## Complement C5 (C5), Rattus norvegicus [P08650]

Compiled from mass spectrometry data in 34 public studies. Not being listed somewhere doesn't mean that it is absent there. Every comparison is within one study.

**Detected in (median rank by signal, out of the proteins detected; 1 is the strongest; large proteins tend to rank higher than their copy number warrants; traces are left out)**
• blood serum  #72 of 660 (2 studies, 71 to 73)
• blood plasma  #58 of 230 (3 studies, 54 to 99)
• skin  #150 of 780 (1 study)
• cerebrospinal fluid  #180 of 730 (2 studies, 160 to 190)
• neurointermediate lobe of pituitary  #750 of 7400 (2 studies, 670 to 820)
• urine  #400 of 1900 (1 study)
• heart left ventricle  #590 of 3400 (3 studies, 260 to 1200)
• left atrium  #800 of 5600 (1 study)
• right atrium  #860 of 5700 (1 study)
• bronchoalveolar lavage fluid  #280 of 470 (1 study)
• right ventricle  #1200 of 5300 (1 study)
• left ventricle  #1300 of 5400 (1 study)
• kidney tubules  #1600 of 5900 (1 study)
• blood  #820 of 1400 (1 study)
• cochlea  #1100 of 2000 (1 study)
• liver  #2000 of 4100 (5 studies, 1200 to 2700)
• heart  #2300 of 4600 (5 studies, 850 to 2500)
• lung  #2900 of 7600 (2 studies)
• prostate  #2500 of 3900 (1 study)
• heart primordium  #3600 of 7200 (1 study)
• kidney  #4500 of 7600 (2 studies, 3600 to 5300)
• primitive heart tube  #4800 of 7100 (1 study)

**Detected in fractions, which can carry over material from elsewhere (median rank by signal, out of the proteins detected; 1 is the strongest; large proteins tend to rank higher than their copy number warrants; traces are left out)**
• blood plasma, depleted of abundant proteins  #140 of 2800 (2 studies, 49 to 230)
• right ventricle, mitochondria  #380 of 2500 (1 study)

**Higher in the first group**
• Walker 256 tumour-bearing vs healthy control, both sedentary [blood serum of adult rats]: 2.1-fold (n=5)
• trained Walker 256 tumour-bearing vs healthy sedentary control [blood serum of adult rats]: 2-fold (n=5)
• 4 h after 13.5 min ischemia-reperfusion vs early time point, without preconditioning [left ventricular myocardium of adult male Sprague-Dawley rats]: 2.2-fold (n=8)
• 3 h after oleic acid vs before treatment [lung tissue of rats]: 4.8-fold (n=3)
• 6 h after oleic acid vs before treatment [lung tissue of rats]: 3.6-fold (n=3)
• 24 h after oleic acid vs before treatment [lung tissue of rats]: 2.5-fold (n=3)
• cryoapplication spinal cord injury site vs intact (15 h) [spinal cord of adult Sprague-Dawley rats]: 8.6-fold (n=2)

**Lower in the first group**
• ischemic preconditioning vs no preconditioning, 4 h after reperfusion from 13.5 min ischemia [left ventricular myocardium of adult male Sprague-Dawley rats]: 1.8-fold (n=8)

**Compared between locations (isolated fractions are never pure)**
• left atrium vs left ventricle [heart tissue of rats]: 1.9-fold higher (n=3)